**C8g Complement C8 gamma chain, Rattus norvegicus [D3ZPI8]**

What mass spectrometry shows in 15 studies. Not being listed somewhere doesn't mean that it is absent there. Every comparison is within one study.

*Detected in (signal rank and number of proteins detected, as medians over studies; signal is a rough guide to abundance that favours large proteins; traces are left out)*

blood plasma	no. 110 of 210 (2 studies, 100 to 110)
cerebrospinal fluid	no. 240 of 990 (1 study)
urine	no. 690 of 1900 (1 study)
heart left ventricle	no. 1700 of 3600 (2 studies, 1400 to 2000)
left atrium	no. 2200 of 5600 (1 study)
right atrium	no. 2300 of 5700 (1 study)
left ventricle	no. 2600 of 5400 (1 study)
heart	no. 2500 of 4400 (3 studies, 1600 to 3800)
right ventricle	no. 2700 of 5300 (1 study)
liver	no. 2700 of 4300 (2 studies, 2400 to 3000)
neurointermediate lobe of pituitary	no. 4500 of 7800 (1 study)
spinal cord	no. 4700 of 7100 (1 study)

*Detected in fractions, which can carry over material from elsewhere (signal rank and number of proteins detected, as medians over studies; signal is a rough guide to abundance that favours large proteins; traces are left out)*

primary hepatocytes, culture medium	no. 210 of 720 (1 study)

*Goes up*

doxorubicin vs saline — hearts of young Sprague-Dawley rats, males and females pooled — 1.5-fold (n=6)